## bckdk (Protein-serine/threonine kinase), Danio rerio

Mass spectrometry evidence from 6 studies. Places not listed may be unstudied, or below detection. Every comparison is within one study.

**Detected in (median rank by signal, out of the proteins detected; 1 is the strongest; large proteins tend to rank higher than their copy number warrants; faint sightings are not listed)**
• ventricle; rank 570 of 5000 (1 study)
• atrium; rank 690 of 5300 (1 study)
• larval trunk; rank 970 of 5700 (1 study)
• heart; rank 780 of 1200 (1 study)
• liver; rank 1700 of 5200 (1 study)
• PAC2 cells; rank 2300 of 6400 (1 study)
• embryo; rank 2100 of 3800 (1 study)

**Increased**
• zebrafish PAC2 embryonic cell line cultured cells | day 28 (late stationary phase) vs day 4 (early exponential phase) | 2.5× (n=3)
• zebrafish PAC2 embryonic cell line cultured cells | day 18 (early stationary phase) vs day 7 (mid-exponential phase) | 1.6× (n=3)